Title: BT_3409, cysteine desulfurase (EC 2.8.1.7), Bacteroides thetaiotaomicron

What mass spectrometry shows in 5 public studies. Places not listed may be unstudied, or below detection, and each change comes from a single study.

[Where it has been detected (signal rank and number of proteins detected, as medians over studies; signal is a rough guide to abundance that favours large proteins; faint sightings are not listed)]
cultured cells (Bacteroides thetaiotaomicron with Agathobacter rectalis); rank 620 of 2000 (1 study)
cultured cells; rank 650 of 1900 (4 studies, 540 to 940)

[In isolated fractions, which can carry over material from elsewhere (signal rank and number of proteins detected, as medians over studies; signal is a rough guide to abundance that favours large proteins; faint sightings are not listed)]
cultured cells, membranes; rank 700 of 3200 (1 study)

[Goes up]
whole cells of Bacteroides thetaiotaomicron VPI-5482; BT1221 (G6PDH) deletion vs wild type: 1.9-fold (n=6)
whole cells of Bacteroides thetaiotaomicron VPI-5482; rokA (glucokinase) deletion vs wild type: 1.5-fold (n=5)